Title: Glutathione disulfide (entries 1 to 207 of 414)

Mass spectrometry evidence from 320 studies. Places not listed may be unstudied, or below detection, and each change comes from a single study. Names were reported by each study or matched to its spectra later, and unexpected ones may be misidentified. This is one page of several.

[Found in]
liver (Mus musculus)	24 studies
blood serum (Mus musculus)	17 studies
blood plasma (Mus musculus)	16 studies
heart (Mus musculus)	13 studies
infected red blood cells (Plasmodium falciparum with Homo sapiens)	13 studies
kidney (Mus musculus)	8 studies
red blood cells (Homo sapiens)	6 studies
K562 cells (Homo sapiens)	6 studies
lung (Mus musculus)	6 studies
brain (Mus musculus)	5 studies
cerebrospinal fluid (Mus musculus)	5 studies
liver (Rattus norvegicus)	5 studies
blood plasma (Homo sapiens)	4 studies
left ventricle (Homo sapiens)	4 studies
skeletal muscle (Mus musculus)	4 studies
gastrocnemius muscle (Mus musculus)	4 studies
spleen (Mus musculus)	4 studies
bone marrow-derived macrophages (Mus musculus)	4 studies
hippocampus (Mus musculus)	4 studies
blood plasma (Rattus norvegicus)	4 studies
cultured cells (Saccharomyces cerevisiae)	4 studies
liver (Homo sapiens)	3 studies
MDA-MB-231 cells (Homo sapiens)	3 studies
quadriceps muscle (Mus musculus)	3 studies
colon (Mus musculus)	3 studies
cultured cells (Synechococcus elongatus)	3 studies
skeletal muscle (Bos taurus)	2 studies
larva (Danio rerio)	2 studies
cultured cells (Escherichia coli)	2 studies
prostate cancer cell lines (Homo sapiens)	2 studies
stomach cancer cell lines (Homo sapiens)	2 studies
thyroid cancer cells (Homo sapiens)	2 studies
urinary tract cancer cells (Homo sapiens)	2 studies
fibroblasts (Homo sapiens)	2 studies
skeletal muscle (Homo sapiens)	2 studies
MCF-7 cells (Homo sapiens)	2 studies
xenograft tumor (Homo sapiens with Mus musculus)	2 studies
U2OS cells (Homo sapiens)	2 studies
A549 cells (Homo sapiens)	2 studies
HEK293T cells (Homo sapiens)	2 studies
HEK293 cells (Homo sapiens)	2 studies
blood (Homo sapiens)	2 studies
SEM cells (Homo sapiens)	2 studies
bone marrow (Mus musculus)	2 studies
placenta (Mus musculus)	2 studies
RAW264.7 cells (Mus musculus)	2 studies
brown adipose tissue (Mus musculus)	2 studies
CD4+ T cells (Mus musculus)	2 studies
red blood cells (Mus musculus)	2 studies
cecum (Mus musculus)	2 studies
cerebral cortex (Mus musculus)	2 studies
CD8+ T cells (Mus musculus)	2 studies
retina (Mus musculus)	2 studies
frontal cortex (Mus musculus)	2 studies
cortex (Mus musculus)	2 studies
hippocampus (Rattus norvegicus)	2 studies
right ventricle (Rattus norvegicus)	2 studies
sea ice (microbial community)	2 studies
eggs (Aedes albopictus)	1 study
merozoites (Babesia divergens)	1 study
cultured cells (Bacillus subtilis)	1 study
edible part (Beta vulgaris)	1 study
uterine fluid (Bos taurus)	1 study
whole animal (Caenorhabditis elegans)	1 study
L1 larva (Caenorhabditis elegans)	1 study
blood serum (Canis lupus familiaris)	1 study
edible part (Capsicum annuum)	1 study
hemolymph (Cherax tenuimanus)	1 study
mother bulb (Corydalis yanhusuo)	1 study
son bulb (Corydalis yanhusuo)	1 study
CHO cells (Cricetulus griseus)	1 study
cultured cells (Cryptococcus neoformans)	1 study
root (Cynodon transvaalensis with Belonolaimus longicaudatus)	1 study
liver (Danio rerio)	1 study
edible part (Daucus carota)	1 study
whole body (Drosophila melanogaster)	1 study
head (Drosophila melanogaster)	1 study
whole body (Drosophila pseudoobscura)	1 study
whole body (Drosophila sechellia)	1 study
whole body (Drosophila simulans)	1 study
fruit (Eriobotrya japonica)	1 study
latex (Hevea brasiliensis)	1 study
autonomic ganglia cancer cell lines (Homo sapiens)	1 study
biliary tract cancer cell lines (Homo sapiens)	1 study
bone cancer cell lines (Homo sapiens)	1 study
breast cancer cell lines (Homo sapiens)	1 study
central nervous system cancer cell lines (Homo sapiens)	1 study
endometrium cancer cell lines (Homo sapiens)	1 study
haematopoietic and lymphoid cancer cell lines (Homo sapiens)	1 study
kidney cancer cell lines (Homo sapiens)	1 study
large intestine cancer cell lines (Homo sapiens)	1 study
liver cancer cell lines (Homo sapiens)	1 study
lung cancer cell lines (Homo sapiens)	1 study
esophagus cancer cell lines (Homo sapiens)	1 study
ovary cancer cell lines (Homo sapiens)	1 study
pancreas cancer cell lines (Homo sapiens)	1 study
pleura cancer cell lines (Homo sapiens)	1 study
salivary gland cancer cell lines (Homo sapiens)	1 study
skin cancer cell lines (Homo sapiens)	1 study
soft tissue cancer cell lines (Homo sapiens)	1 study
upper aerodigestive tract cancer cell lines (Homo sapiens)	1 study
scalp (Homo sapiens)	1 study
keratinocytes (Homo sapiens)	1 study
melanoma cells (Homo sapiens)	1 study
BeWo cells (Homo sapiens)	1 study
pluripotent stem cells (Homo sapiens)	1 study
induced neurons (Homo sapiens)	1 study
prostate (Homo sapiens)	1 study
muscle (Homo sapiens)	1 study
HT-29 cells (Homo sapiens)	1 study
breast milk (Homo sapiens)	1 study
HepG2 cells (Homo sapiens)	1 study
neuroblastoma cell lines (Homo sapiens)	1 study
osteosarcoma cell lines (Homo sapiens)	1 study
ovarian cancer cell lines (Homo sapiens)	1 study
pancreatic cancer cell lines (Homo sapiens)	1 study
soft tissue sarcoma cells (Homo sapiens)	1 study
upper aerodigestive cancer cells (Homo sapiens)	1 study
HTR-8/SVneo cells (Homo sapiens)	1 study
OVCAR-8 cells (Homo sapiens)	1 study
NCI/ADR-RES cells (Homo sapiens)	1 study
8988T cells (Homo sapiens)	1 study
blood platelets (Homo sapiens)	1 study
HT-1080 cells (Homo sapiens)	1 study
HaCaT cells (Homo sapiens)	1 study
HK-2 cells (Homo sapiens)	1 study
786-O cells (Homo sapiens)	1 study
786-M1A cells (Homo sapiens)	1 study
786-M2A cells (Homo sapiens)	1 study
HOG cells (Homo sapiens)	1 study
brain organoids (Homo sapiens)	1 study
monocyte-derived macrophages (Homo sapiens)	1 study
monocyte-derived macrophages (Homo sapiens with Leishmania donovani)	1 study
midbrain organoids (Homo sapiens)	1 study
neutrophils (Homo sapiens)	1 study
thyroid (Homo sapiens)	1 study
fallopian tube epithelial cells (Homo sapiens)	1 study
ovarian cancer cells (Homo sapiens)	1 study
UOK262 cells (Homo sapiens)	1 study
A375 cells (Homo sapiens)	1 study
A549 cells (Homo sapiens with Rickettsia parkeri)	1 study
amniotic fluid (Homo sapiens)	1 study
ICC21 cells (Homo sapiens)	1 study
prostate tumor xenograft (Homo sapiens with Mus musculus)	1 study
blood serum (Homo sapiens)	1 study
multiple myeloma cells (Homo sapiens)	1 study
peripheral blood mononuclear cells (Homo sapiens)	1 study
tumor-associated myeloid cells (Homo sapiens)	1 study
colorectal cancer cells (Homo sapiens)	1 study
KURAMOCHI cells (Homo sapiens)	1 study
cortical organoids (Homo sapiens)	1 study
CD8 CAR-T cells (Homo sapiens)	1 study
primary tumor (Homo sapiens)	1 study
metastatic tumor (Homo sapiens)	1 study
glioblastoma cells (Homo sapiens)	1 study
JHOC-5 cells (Homo sapiens)	1 study
skin-derived cells (Homo sapiens)	1 study
pulmonary artery smooth muscle cells (Homo sapiens)	1 study
MDA-MB-453 cells (Homo sapiens)	1 study
lymphoblastoid cells (Homo sapiens)	1 study
iPSC-derived cardiomyocytes (Homo sapiens)	1 study
T cells (Homo sapiens)	1 study
MIA PaCa-2 cells (Homo sapiens)	1 study
red blood cells (Homo sapiens with Plasmodium falciparum)	1 study
CAR-T cells (Homo sapiens)	1 study
red blood cells (Homo sapiens with Babesia divergens)	1 study
natural killer cells (Homo sapiens)	1 study
IMR-90 cells (Homo sapiens)	1 study
H1299 cells (Homo sapiens)	1 study
A-498 cells (Homo sapiens)	1 study
UMRC-2 cells (Homo sapiens)	1 study
UMRC-6 cells (Homo sapiens)	1 study
clear cell renal cell carcinoma (Homo sapiens)	1 study
kidney (Homo sapiens)	1 study
pancreas (Homo sapiens)	1 study
right atrium (Homo sapiens)	1 study
right ventricle (Homo sapiens)	1 study
cerebral cortex (Homo sapiens)	1 study
cerebellum (Homo sapiens)	1 study
lymphoblastoid cell lines (Homo sapiens)	1 study
neural progenitor cells (Homo sapiens)	1 study
iPSC-derived neural progenitor cells (Homo sapiens)	1 study
iPSC-derived forebrain neurons (Homo sapiens)	1 study
143B cells (Homo sapiens)	1 study
143B cells (Homo sapiens with Saccharomyces cerevisiae)	1 study
NALM-6 cells (Homo sapiens)	1 study
REH cells (Homo sapiens)	1 study
PC-3 cells (Homo sapiens)	1 study
MDS-L cells (Homo sapiens)	1 study
edible part (Lactuca sativa)	1 study
epididymal white adipose tissue (Mus musculus)	1 study
hindbrain (Mus musculus)	1 study
feces (Mus musculus)	1 study
feces (Mus musculus with Escherichia coli)	1 study
NIH-3T3 cells (Mus musculus)	1 study
glioblastoma neurospheres (Mus musculus)	1 study
RAW264.7 cells (Mus musculus with murine norovirus 1)	1 study
tumor interstitial fluid (Mus musculus)	1 study
blood (Mus musculus)	1 study
C2C12 myoblasts (Mus musculus)	1 study
small intestine contents (Mus musculus)	1 study
soft tissue sarcoma (Mus musculus)	1 study
intestinal organoids (Mus musculus)	1 study
blood plasma (Mus musculus with Plasmodium chabaudi)	1 study
peritoneal macrophages (Mus musculus)	1 study
stress erythroid progenitors (Mus musculus)	1 study
duodenum (Mus musculus)	1 study